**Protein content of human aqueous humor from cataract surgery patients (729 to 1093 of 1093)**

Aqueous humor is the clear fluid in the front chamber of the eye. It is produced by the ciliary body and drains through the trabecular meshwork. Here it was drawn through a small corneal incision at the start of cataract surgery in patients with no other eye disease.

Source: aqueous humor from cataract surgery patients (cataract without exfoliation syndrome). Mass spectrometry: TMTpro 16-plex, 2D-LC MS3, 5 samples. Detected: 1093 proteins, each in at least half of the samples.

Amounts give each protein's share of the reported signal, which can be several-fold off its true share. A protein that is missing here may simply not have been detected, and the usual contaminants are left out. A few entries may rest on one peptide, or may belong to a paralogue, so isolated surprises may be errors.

  Immunoglobulin heavy variable 3-20 (IGHV3-20)	8.5 ppm
  Arylsulfatase A (ARSA)	8.4 ppm
  Glutathione synthetase (GSS)	8.4 ppm
  Xaa-Pro dipeptidase (PEPD)	8.4 ppm
  Puromycin-sensitive aminopeptidase (NPEPPS)	8.4 ppm
  Sortilin (SORT1)	8.3 ppm
  von Willebrand factor (VWF)	8.3 ppm
  Gamma-crystallin B (CRYGB)	8.3 ppm
  Cerebellin-2 (CBLN2)	8.2 ppm
  Transmembrane glycoprotein NMB (GPNMB)	8.2 ppm
  ATP synthase F(1) complex subunit alpha, mitochondrial (ATP5F1A)	8.2 ppm
  Serpin B6 (SERPINB6)	8.2 ppm
  Protein-lysine 6-oxidase (LOX)	8.1 ppm
  Immunoglobulin lambda variable 9-49 (IGLV9-49)	8.1 ppm
  Myosin light polypeptide 6 (MYL6)	8.1 ppm
  Hepatic triacylglycerol lipase (LIPC)	8.1 ppm
  Adenosine deaminase 2 (ADA2)	8 ppm
  Rho GDP-dissociation inhibitor 2 (ARHGDIB)	8 ppm
  Plastin-3 (PLS3)	8 ppm
  Poliovirus receptor (PVR)	8 ppm
  Lithostathine-1-alpha (REG1A)	8 ppm
  Heat shock cognate 71 kDa protein (HSPA8)	7.9 ppm
  Proteasome subunit beta type-1 (PSMB1)	7.9 ppm
  Thrombospondin-1 (THBS1)	7.7 ppm
  Coagulation factor XIII A chain (F13A1)	7.7 ppm
  Neuritin (NRN1)	7.6 ppm
  Elongation factor 1-gamma (EEF1G)	7.6 ppm
  Aspartate aminotransferase, cytoplasmic (GOT1)	7.6 ppm
  Immunoglobulin heavy variable 3-43 (IGHV3-43)	7.5 ppm
  Nectin-1 (NECTIN1)	7.5 ppm
  Insulin-degrading enzyme (IDE)	7.5 ppm
  Tropomyosin alpha-3 chain (TPM3)	7.4 ppm
  Myeloid-derived growth factor (MYDGF)	7.4 ppm
  Lysyl oxidase homolog 3 (LOXL3)	7.3 ppm
  Immunoglobulin heavy variable 1-46 (IGHV1-46)	7.3 ppm
  Histidine ammonia-lyase (HAL)	7.3 ppm
  Myeloblastin (PRTN3)	7.2 ppm
  Receptor-type tyrosine-protein phosphatase delta (PTPRD)	7.2 ppm
  Melanoma-derived growth regulatory protein (MIA)	7.2 ppm
  UDP-GlcNAc:betaGal beta-1,3-N-acetylglucosaminyltransferase 9 (B3GNT9)	7.1 ppm
  Lysosomal acid lipase/cholesteryl ester hydrolase (LIPA)	7 ppm
  Thy-1 membrane glycoprotein (THY1)	6.9 ppm
  Protein S100-A2 (S100A2)	6.9 ppm
  UPF0764 protein C16orf89 (C16orf89)	6.9 ppm
  Immunoglobulin lambda variable 5-45 (IGLV5-45)	6.9 ppm
  NADP-dependent malic enzyme (ME1)	6.9 ppm
  Seizure 6-like protein 2 (SEZ6L2)	6.8 ppm
  ATP synthase F(1) complex subunit beta, mitochondrial (ATP5F1B)	6.8 ppm
  Transforming growth factor beta-3 proprotein (TGFB3)	6.8 ppm
  Apolipoprotein C-II (APOC2)	6.7 ppm
  F-box only protein 50 (NCCRP1)	6.7 ppm
  EF-hand calcium-binding domain-containing protein 14 (EFCAB14)	6.6 ppm
  Thrombospondin type-1 domain-containing protein 7A (THSD7A)	6.6 ppm
  Retinol-binding protein 1 (RBP1)	6.6 ppm
  CCN family member 3 (CCN3)	6.6 ppm
  Cell surface glycoprotein MUC18 (MCAM)	6.6 ppm
  GDP-fucose protein O-fucosyltransferase 4 (FUT11)	6.5 ppm
  Tubulin alpha-4A chain (TUBA4A)	6.5 ppm
  Aspartate aminotransferase, mitochondrial (GOT2)	6.5 ppm
  Acetylcholinesterase (ACHE)	6.5 ppm
  Filamin-A (FLNA)	6.4 ppm
  Alpha-N-acetylneuraminate alpha-2,8-sialyltransferase ST8SIA3 (ST8SIA3)	6.4 ppm
  Glutathione reductase, mitochondrial (GSR)	6.4 ppm
  Immunoglobulin lambda variable 3-27 (IGLV3-27)	6.4 ppm
  Ezrin (EZR)	6.4 ppm
  Ferritin heavy chain (FTH1)	6.3 ppm
  Sushi, nidogen and EGF-like domain-containing protein 1 (SNED1)	6.3 ppm
  Aldo-keto reductase family 1 member C2 (AKR1C2)	6.3 ppm
  von Willebrand factor A domain-containing protein 1 (VWA1)	6.3 ppm
  Purine nucleoside phosphorylase (PNP)	6.3 ppm
  Phosphoserine aminotransferase (PSAT1)	6.3 ppm
  Cysteine-rich secretory protein LCCL domain-containing 2 (CRISPLD2)	6.2 ppm
  Cadherin-1 (CDH1)	6.2 ppm
  Spondin-2 (SPON2)	6.1 ppm
  Guanine nucleotide-binding protein G(I)/G(S)/G(T) subunit beta-1 (GNB1)	6.1 ppm
  Meteorin (METRN)	6.1 ppm
  Stromal cell-derived factor 1 (CXCL12)	6.1 ppm
  A disintegrin and metalloproteinase with thrombospondin motifs 5 (ADAMTS5)	6.1 ppm
  Endonuclease domain-containing 1 protein (ENDOD1)	6 ppm
  Tissue factor pathway inhibitor 2 (TFPI2)	6 ppm
  Cathepsin O (CTSO)	5.9 ppm
  Matrix remodeling-associated protein 8 (MXRA8)	5.9 ppm
  Probable non-functional immunoglobulin heavy variable 3-35 (IGHV3-35)	5.7 ppm
  Kallikrein-6 (KLK6)	5.7 ppm
  SH3 domain-binding glutamic acid-rich-like protein 3 (SH3BGRL3)	5.7 ppm
  Interleukin-1 receptor accessory protein (IL1RAP)	5.7 ppm
  Immunoglobulin heavy variable 1-3 (IGHV1-3)	5.7 ppm
  Selenoprotein F (SELENOF)	5.7 ppm
  C-type mannose receptor 2 (MRC2)	5.7 ppm
  Cytosol aminopeptidase (LAP3)	5.6 ppm
  TGF-beta receptor type-2 (TGFBR2)	5.6 ppm
  Macrophage-capping protein (CAPG)	5.6 ppm
  Beta-crystallin A4 (CRYBA4)	5.6 ppm
  Rab GDP dissociation inhibitor alpha (GDI1)	5.6 ppm
  Low-density lipoprotein receptor-related protein 8 (LRP8)	5.6 ppm
  Immunoglobulin lambda variable 3-10 (IGLV3-10)	5.5 ppm
  Receptor-type tyrosine-protein phosphatase U (PTPRU)	5.5 ppm
  Neutrophil defensin 1 (DEFA1)	5.5 ppm
  Extracellular matrix protein 2 (ECM2)	5.4 ppm
  Chondroadherin (CHAD)	5.4 ppm
  Glyoxalase domain-containing protein 4 (GLOD4)	5.4 ppm
  Epiplakin (EPPK1)	5.4 ppm
  Heme-binding protein 2 (HEBP2)	5.4 ppm
  Progranulin (GRN)	5.4 ppm
  Myeloperoxidase (MPO)	5.3 ppm
  Immunoglobulin lambda variable 5-37 (IGLV5-37)	5.3 ppm
  Protein ABHD14A (ABHD14A)	5.3 ppm
  Calnexin (CANX)	5.3 ppm
  Platelet-derived growth factor D (PDGFD)	5.2 ppm
  Metallothionein-2 (MT2A)	5.2 ppm
  Protein FAM3A (FAM3A)	5.2 ppm
  Nucleotide exchange factor SIL1 (SIL1)	5.2 ppm
  Aminopeptidase N (ANPEP)	5.2 ppm
  Ubiquitin-conjugating enzyme E2 variant 1 (UBE2V1)	5.2 ppm
  Clathrin heavy chain 1 (CLTC)	5.2 ppm
  Protein NDNF (NDNF)	5.2 ppm
  14-3-3 protein gamma (YWHAG)	5.1 ppm
  Asialoglycoprotein receptor 2 (ASGR2)	5.1 ppm
  ADP/ATP translocase 2 (SLC25A5)	5.1 ppm
  Opioid-binding protein/cell adhesion molecule (OPCML)	5.1 ppm
  Glycogen phosphorylase, brain form (PYGB)	5.1 ppm
  SLIT and NTRK-like protein 5 (SLITRK5)	5.1 ppm
  Laminin subunit alpha-4 (LAMA4)	5.1 ppm
  Periplakin (PPL)	5 ppm
  Leucine-rich repeat and immunoglobulin-like domain-containing nogo receptor-interacting protein 1 (LINGO1)	5 ppm
  MAM domain-containing glycosylphosphatidylinositol anchor protein 1 (MDGA1)	5 ppm
  Myosin-14 (MYH14)	5 ppm
  Complement factor H-related protein 5 (CFHR5)	5 ppm
  Neuroligin-1 (NLGN1)	4.9 ppm
  Glypican-4 (GPC4)	4.9 ppm
  Tubulin alpha-1B chain (TUBA1B)	4.8 ppm
  Golgi apparatus protein 1 (GLG1)	4.8 ppm
  Neurocan core protein (NCAN)	4.8 ppm
  Transferrin receptor protein 1 (TFRC)	4.8 ppm
  Tubulin beta-4B chain (TUBB4B)	4.7 ppm
  Meteorin-like protein (METRNL)	4.7 ppm
  Fascin (FSCN1)	4.7 ppm
  Delta-aminolevulinic acid dehydratase (ALAD)	4.7 ppm
  Fumarylacetoacetase (FAH)	4.6 ppm
  HLA class II histocompatibility antigen, DP beta 1 chain (HLA-DPB1)	4.5 ppm
  Beta-galactosidase (GLB1)	4.5 ppm
  Keratin, type I cytoskeletal 18 (KRT18)	4.5 ppm
  Fibulin-2 (FBLN2)	4.3 ppm
  Secretory phospholipase A2 receptor (PLA2R1)	4.3 ppm
  Neuropilin-1 (NRP1)	4.3 ppm
  CD166 antigen (ALCAM)	4.3 ppm
  BOS complex subunit NOMO3 (NOMO3)	4.3 ppm
  Angiopoietin-related protein 2 (ANGPTL2)	4.2 ppm
  Mannosyl-oligosaccharide 1,2-alpha-mannosidase IB (MAN1A2)	4.2 ppm
  Neuroligin-4, X-linked (NLGN4X)	4.2 ppm
  Immunoglobulin heavy constant delta (IGHD)	4.2 ppm
  Chloride intracellular channel protein 1 (CLIC1)	4.2 ppm
  Histone H1.2 (H1-2)	4.2 ppm
  All-trans-retinol dehydrogenase [NAD(+)] ADH7 (ADH7)	4.2 ppm
  Leukocyte cell-derived chemotaxin 1 (CNMD)	4.2 ppm
  Calpain-1 catalytic subunit (CAPN1)	4.1 ppm
  Semaphorin-3E (SEMA3E)	4.1 ppm
  Delta and Notch-like epidermal growth factor-related receptor (DNER)	4.1 ppm
  Ectonucleoside triphosphate diphosphohydrolase 6 (ENTPD6)	4.1 ppm
  Angiotensin-converting enzyme (ACE)	4.1 ppm
  Protein S100-P (S100P)	4.1 ppm
  ADAMTS-like protein 4 (ADAMTSL4)	4.1 ppm
  Noelin-3 (OLFM3)	4.1 ppm
  Immunoglobulin heavy variable 3-23 (IGHV3-23)	4.1 ppm
  Aldo-keto reductase family 1 member B1 (AKR1B1)	4 ppm
  Glycosaminoglycan xylosylkinase (FAM20B)	4 ppm
  Solute carrier family 25 member 3 (SLC25A3)	4 ppm
  Laminin subunit beta-1 (LAMB1)	3.9 ppm
  Neuroendocrine convertase 1 (PCSK1)	3.9 ppm
  14-3-3 protein beta/alpha (YWHAB)	3.8 ppm
  Protocadherin alpha-C2 (PCDHAC2)	3.8 ppm
  Superoxide dismutase [Mn], mitochondrial (SOD2)	3.8 ppm
  Heat shock protein HSP 90-beta (HSP90AB1)	3.8 ppm
  Arylsulfatase G (ARSG)	3.8 ppm
  Ephrin-B1 (EFNB1)	3.8 ppm
  Amphoterin-induced protein 2 (AMIGO2)	3.7 ppm
  Histone H1.5 (H1-5)	3.7 ppm
  Serpin B13 (SERPINB13)	3.6 ppm
  Lactosylceramide 4-alpha-galactosyltransferase (A4GALT)	3.5 ppm
  Small ribosomal subunit protein uS3 (RPS3)	3.5 ppm
  Cathepsin G (CTSG)	3.5 ppm
  Serine protease inhibitor Kazal-type 5 (SPINK5)	3.4 ppm
  Protocadherin-1 (PCDH1)	3.4 ppm
  ADP-ribosyl cyclase/cyclic ADP-ribose hydrolase 2 (BST1)	3.4 ppm
  Transgelin (TAGLN)	3.3 ppm
  Actin-related protein 2/3 complex subunit 2 (ARPC2)	3.3 ppm
  Leucine-rich repeat and immunoglobulin-like domain-containing nogo receptor-interacting protein 3 (LINGO3)	3.3 ppm
  Protein S100-A10 (S100A10)	3.2 ppm
  Ras-related protein Rab-14 (RAB14)	3.2 ppm
  Pro-FMRFamide-related neuropeptide VF (NPVF)	3.2 ppm
  Dyslexia-associated protein KIAA0319-like protein (KIAA0319L)	3.2 ppm
  Ras-related protein Rab-7a (RAB7A)	3.2 ppm
  Probable non-functional immunoglobulin kappa variable 3-7 (IGKV3-7)	3.1 ppm
  Apolipoprotein B-100 (APOB)	3.1 ppm
  5,6-dihydroxyindole-2-carboxylic acid oxidase (TYRP1)	3.1 ppm
  Creatine kinase B-type (CKB)	3.1 ppm
  Vascular endothelial growth factor C (VEGFC)	3.1 ppm
  Histone H2AX (H2AX)	3.1 ppm
  Mucin-5B (MUC5B)	3.1 ppm
  Immunoglobulin heavy variable 3-53 (IGHV3-53)	3.1 ppm
  Immunoglobulin kappa variable 1D-8 (IGKV1D-8)	3 ppm
  Ecto-ADP-ribosyltransferase 3 (ART3)	3 ppm
  Calmodulin-1 (CALM1)	3 ppm
  Cytosolic non-specific dipeptidase (CNDP2)	3 ppm
  Inactive tyrosine-protein kinase 7 (PTK7)	3 ppm
  Phosphoglucomutase-1 (PGM1)	3 ppm
  Gastrokine-1 (GKN1)	3 ppm
  Acylamino-acid-releasing enzyme (APEH)	3 ppm
  F-actin-capping protein subunit beta (CAPZB)	2.9 ppm
  Solute carrier family 38 member 10 (SLC38A10)	2.9 ppm
  Cysteine-rich motor neuron 1 protein (CRIM1)	2.9 ppm
  Adhesion G-protein coupled receptor G1 (ADGRG1)	2.9 ppm
  Reticulocalbin-2 (RCN2)	2.9 ppm
  Dermatopontin (DPT)	2.9 ppm
  Cathepsin L2 (CTSV)	2.9 ppm
  Fatty acid-binding protein, adipocyte (FABP4)	2.8 ppm
  Immunoglobulin heavy variable 1-8 (IGHV1-8)	2.8 ppm
  Semaphorin-3C (SEMA3C)	2.8 ppm
  Cell adhesion molecule 4 (CADM4)	2.8 ppm
  Semaphorin-4A (SEMA4A)	2.7 ppm
  Tyrosine-protein kinase receptor UFO (AXL)	2.7 ppm
  Collagen alpha-1(XV) chain (COL15A1)	2.7 ppm
  C-type natriuretic peptide (NPPC)	2.7 ppm
  Protein-glutamine gamma-glutamyltransferase 2 (TGM2)	2.7 ppm
  Small ribosomal subunit protein uS2 (RPSA)	2.7 ppm
  Ras-related protein Rab-1A (RAB1A)	2.7 ppm
  Bone morphogenetic protein 5 (BMP5)	2.7 ppm
  Prostaglandin E synthase 3 (PTGES3)	2.7 ppm
  GDNF family receptor alpha-2 (GFRA2)	2.6 ppm
  Creatine kinase M-type (CKM)	2.6 ppm
  Proteasome activator complex subunit 1 (PSME1)	2.6 ppm
  Collagen triple helix repeat-containing protein 1 (CTHRC1)	2.6 ppm
  Bone morphogenetic protein 1 (BMP1)	2.6 ppm
  Immunoglobulin heavy variable 1-69D (IGHV1-69D)	2.6 ppm
  Carboxypeptidase A6 (CPA6)	2.5 ppm
  Complement factor H-related protein 3 (CFHR3)	2.5 ppm
  Semaphorin-6D (SEMA6D)	2.5 ppm
  F-actin-capping protein subunit alpha-1 (CAPZA1)	2.5 ppm
  Bone morphogenetic protein 3 (BMP3)	2.5 ppm
  Macrophage colony-stimulating factor 1 receptor (CSF1R)	2.5 ppm
  Leukocyte-associated immunoglobulin-like receptor 1 (LAIR1)	2.5 ppm
  Glycogen debranching enzyme (AGL)	2.4 ppm
  Retinal guanylyl cyclase 1 (GUCY2D)	2.4 ppm
  Extracellular tyrosine-protein kinase PKDCC (PKDCC)	2.4 ppm
  Alpha-actinin-1 (ACTN1)	2.3 ppm
  BDNF/NT-3 growth factors receptor (NTRK2)	2.3 ppm
  Actin-related protein 2/3 complex subunit 4 (ARPC4)	2.3 ppm
  Endosialin (CD248)	2.3 ppm
  Ig-like domain-containing protein (IGHV1OR15-1)	2.3 ppm
  NAD(P)H-hydrate epimerase (NAXE)	2.3 ppm
  Vitrin (VIT)	2.3 ppm
  Phosphopentomutase (PGM2)	2.2 ppm
  Ubiquitin carboxyl-terminal hydrolase isozyme L1 (UCHL1)	2.2 ppm
  Macrophage migration inhibitory factor (MIF)	2.2 ppm
  Putative hydrolase DDAH2 (DDAH2)	2.2 ppm
  Receptor-type tyrosine-protein phosphatase kappa (PTPRK)	2.2 ppm
  Slit homolog 2 protein (SLIT2)	2.2 ppm
  Ephrin type-A receptor 7 (EPHA7)	2.2 ppm
  Small ribosomal subunit protein eS12 (RPS12)	2.2 ppm
  Signal peptide, CUB and EGF-like domain-containing protein 2 (SCUBE2)	2.2 ppm
  V-set and immunoglobulin domain-containing protein 8 (VSIG8)	2.1 ppm
  Junctional adhesion molecule B (JAM2)	2.1 ppm
  Contactin-3 (CNTN3)	2.1 ppm
  Latent-transforming growth factor beta-binding protein 4 (LTBP4)	2.1 ppm
  Ribonuclease inhibitor (RNH1)	2.1 ppm
  SERPINE1 mRNA-binding protein 1 (SERBP1)	2 ppm
  Collagen alpha-1(XII) chain (COL12A1)	2 ppm
  Coronin-1A (CORO1A)	2 ppm
  Roundabout homolog 1 (ROBO1)	2 ppm
  Adhesion G protein-coupled receptor L3 (ADGRL3)	2 ppm
  Immunoglobulin lambda variable 7-46 (IGLV7-46)	2 ppm
  Reversion-inducing cysteine-rich protein with Kazal motifs (RECK)	2 ppm
  Proprotein convertase subtilisin/kexin type 5 (PCSK5)	2 ppm
  C-X-C motif chemokine 16 (CXCL16)	2 ppm
  UDP-glucose:glycoprotein glucosyltransferase 1 (UGGT1)	2 ppm
  Plectin (PLEC)	2 ppm
  Dihydropyrimidinase-related protein 2 (DPYSL2)	1.9 ppm
  Reticulon-4 receptor (RTN4R)	1.9 ppm
  Beta-crystallin B1 (CRYBB1)	1.9 ppm
  Tissue factor pathway inhibitor (TFPI)	1.9 ppm
  Multiple epidermal growth factor-like domains protein 6 (MEGF6)	1.9 ppm
  Heterogeneous nuclear ribonucleoproteins A2/B1 (HNRNPA2B1)	1.9 ppm
  Filamin-B (FLNB)	1.9 ppm
  Immunoglobulin heavy variable 7-4-1 (IGHV7-4-1)	1.9 ppm
  Echinoderm microtubule-associated protein-like 2 (EML2)	1.9 ppm
  Chordin (CHRD)	1.8 ppm
  Ras-related protein Rab-10 (RAB10)	1.8 ppm
  Tenascin (TNC)	1.8 ppm
  Catechol O-methyltransferase (COMT)	1.8 ppm
  Disintegrin and metalloproteinase domain-containing protein 15 (ADAM15)	1.8 ppm
  Eukaryotic initiation factor 4A-I (EIF4A1)	1.8 ppm
  Complement C1q-like protein 2 (C1QL2)	1.8 ppm
  EH domain-containing protein 1 (EHD1)	1.7 ppm
  Leucine-rich repeat LGI family member 3 (LGI3)	1.7 ppm
  Interleukin-36 gamma (IL36G)	1.7 ppm
  Xylosyltransferase 2 (XYLT2)	1.7 ppm
  Aldo-keto reductase family 1 member A1 (AKR1A1)	1.7 ppm
  4-trimethylaminobutyraldehyde dehydrogenase (ALDH9A1)	1.6 ppm
  C-type lectin domain family 18 member B (CLEC18B)	1.6 ppm
  (X99140) type II intermediate filament of hair keratin (CONT_173)	1.6 ppm
  Epsilon-sarcoglycan (SGCE)	1.6 ppm
  Periostin (POSTN)	1.6 ppm
  Cathelicidin antimicrobial peptide (CAMP)	1.5 ppm
  HLA class I histocompatibility antigen, B alpha chain (HLA-B)	1.5 ppm
  Ephrin-B2 (EFNB2)	1.5 ppm
  Neutral ceramidase (ASAH2)	1.5 ppm
  Protein ERGIC-53 (LMAN1)	1.5 ppm
  Importin subunit beta-1 (KPNB1)	1.4 ppm
  Calpain small subunit 1 (CAPNS1)	1.4 ppm
  Protein delta homolog 2 (DLK2)	1.4 ppm
  Tubulin-specific chaperone A (TBCA)	1.4 ppm
  Protocadherin-8 (PCDH8)	1.4 ppm
  Dipeptidyl peptidase 3 (DPP3)	1.4 ppm
  Secreted frizzled-related protein 5 (SFRP5)	1.3 ppm
  Calsequestrin-2 (CASQ2)	1.3 ppm
  Laminin subunit alpha-5 (LAMA5)	1.3 ppm
  Collagen alpha-1(XI) chain (COL11A1)	1.3 ppm
  Synaptic vesicle membrane protein VAT-1 homolog (VAT1)	1.3 ppm
  Matrix-remodeling-associated protein 7 (MXRA7)	1.3 ppm
  Fructose-bisphosphate aldolase C (ALDOC)	1.3 ppm
  Calmodulin regulator protein PCP4 (PCP4)	1.3 ppm
  Serpin B8 (SERPINB8)	1.2 ppm
  Multiple epidermal growth factor-like domains protein 9 (MEGF9)	1.2 ppm
  Neural cell adhesion molecule 2 (NCAM2)	1.2 ppm
  Cadherin-3 (CDH3)	1.2 ppm
  Calpain-2 catalytic subunit (CAPN2)	1.2 ppm
  Tumor necrosis factor ligand superfamily member 13 (TNFSF13)	1.2 ppm
  Eukaryotic initiation factor 4A-II (EIF4A2)	1.2 ppm
  Large ribosomal subunit protein P2 (RPLP2)	1.2 ppm
  Ras-related protein Rab-4A (RAB4A)	1.2 ppm
  Lipolysis-stimulated lipoprotein receptor (LSR)	1.1 ppm
  Bone marrow proteoglycan (PRG2)	1.1 ppm
  Microtubule-associated protein 4 (MAP4)	1.1 ppm
  Immunoglobulin heavy variable 1-69-2 (IGHV1-69-2)	1.1 ppm
  Large ribosomal subunit protein uL10 (RPLP0)	1.1 ppm
  Ephrin type-B receptor 2 (EPHB2)	1.1 ppm
  Interleukin-1 receptor antagonist protein (IL1RN)	1 ppm
  Ig-like domain-containing protein (IGHV4OR15-8)	1 ppm
  Ras GTPase-activating-like protein IQGAP1 (IQGAP1)	1 ppm
  Neuroligin-3 (NLGN3)	1 ppm
  Annexin A4 (ANXA4)	1 ppm
  Annexin A11 (ANXA11)	1 ppm
  Phospholipase B-like 1 (PLBD1)	1 ppm
  Spectrin beta chain, non-erythrocytic 4 (SPTBN4)	1 ppm
  Stress-induced-phosphoprotein 1 (STIP1)	0.99 ppm
  Alpha-actinin-3 (ACTN3)	0.98 ppm
  Polypeptide N-acetylgalactosaminyltransferase 4 (GALNT4)	0.95 ppm
  VPS10 domain-containing receptor SorCS3 (SORCS3)	0.94 ppm
  Inhibin beta B chain (INHBB)	0.94 ppm
  Glucosamine-6-phosphate deaminase 1 (GNPDA1)	0.93 ppm
  Chondroadherin-like protein (CHADL)	0.89 ppm
  Glypican-6 (GPC6)	0.88 ppm
  Ephrin type-B receptor 6 (EPHB6)	0.87 ppm
  Protocadherin-19 (PCDH19)	0.8 ppm
  Adipogenesis regulatory factor (ADIRF)	0.78 ppm
  Protein disulfide-isomerase A6 (PDIA6)	0.77 ppm
  Bone morphogenetic protein 7 (BMP7)	0.64 ppm
  Tubulin beta chain (TUBB)	0.62 ppm
  Phosphatidylinositol transfer protein alpha isoform (PITPNA)	0.62 ppm
  Endoplasmic reticulum mannosyl-oligosaccharide 1,2-alpha-mannosidase (MAN1B1)	0.62 ppm
  Aconitate hydratase, mitochondrial (ACO2)	0.58 ppm
  Semenogelin-1 (SEMG1)	0.52 ppm
  Pre-B-cell leukemia transcription factor-interacting protein 1 (PBXIP1)	0.51 ppm
  Immunoglobulin lambda variable 1-36 (IGLV1-36)	0.49 ppm
  Integral membrane protein DGCR2/IDD (DGCR2)	0.44 ppm